Canis lupus FLOT1 – Flotillin 1

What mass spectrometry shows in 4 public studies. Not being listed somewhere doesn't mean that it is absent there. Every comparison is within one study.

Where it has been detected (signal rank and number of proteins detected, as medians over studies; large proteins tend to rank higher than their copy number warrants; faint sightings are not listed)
• mammary tumor; rank 620 of 2000 (1 study)
• endothelial colony-forming cells; rank 1900 of 7200 (1 study)

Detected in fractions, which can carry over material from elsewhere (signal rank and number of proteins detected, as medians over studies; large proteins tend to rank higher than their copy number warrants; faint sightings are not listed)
• dog uterine stromal cells, extracellular vesicles; rank 260 of 2200 (1 study)

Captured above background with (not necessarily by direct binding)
• claudin 10b pull-down vs GFP alone — anti-GFP pull-downs from MDCK-C7 cells expressing tagged human claudins or GFP — 3x (n=4)
• claudin 11 pull-down vs GFP alone — anti-GFP pull-downs from MDCK-C7 cells expressing tagged human claudins or GFP — 2.7x (n=4)
• claudin 12 pull-down vs GFP alone — anti-GFP pull-downs from MDCK-C7 cells expressing tagged human claudins or GFP — 3.4x (n=4)
• claudin 18.1 pull-down vs GFP alone — anti-GFP pull-downs from MDCK-C7 cells expressing tagged human claudins or GFP — 6.3x (n=4); this study has 2 more such comparisons